Bos taurus Heterogeneous nuclear ribonucleoprotein A/B (HNRNPAB) [Q3ZC44]

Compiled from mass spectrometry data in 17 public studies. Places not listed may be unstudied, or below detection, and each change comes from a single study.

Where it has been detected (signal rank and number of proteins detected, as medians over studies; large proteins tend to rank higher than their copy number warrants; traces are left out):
myoblasts — #110 of 4800 (1 study)
corpus luteum — #210 of 1700 (1 study)
submandibular gland — #360 of 3100 (1 study)
blastocyst — #340 of 2200 (2 studies, 210 to 470)
granulosa cells — #540 of 4100 (1 study)
MDBK cells (Bos taurus with Caprine alphaherpesvirus 1) — #480 of 3100 (1 study)
MDBK cells — #530 of 3100 (1 study)
cumulus cells — #490 of 2100 (1 study)
anterior pituitary — #670 of 3800 (1 study)
testis — #870 of 4400 (1 study)
milk somatic cells — #510 of 1500 (1 study)
kidney — #1100 of 5200 (1 study)
rumen epithelium — #830 of 3000 (1 study)
endometrial epithelial cells — #920 of 1700 (1 study)
arcuate nucleus — #1500 of 4300 (1 study)

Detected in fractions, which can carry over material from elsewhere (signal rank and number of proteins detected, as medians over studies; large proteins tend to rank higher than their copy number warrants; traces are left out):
uterine fluid, extracellular vesicles — #270 of 1200 (1 study)

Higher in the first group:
blastocyst vs 8-12 cell stage, in pools of 4 in vivo-developed embryos from Holstein donor cows: 14x (n=4)

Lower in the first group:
conventional differentiation medium vs undifferentiated myoblasts in myoblast medium, in primary bovine myoblast lines derived from skeletal muscle and expanded in culture: 2.6x (n=2)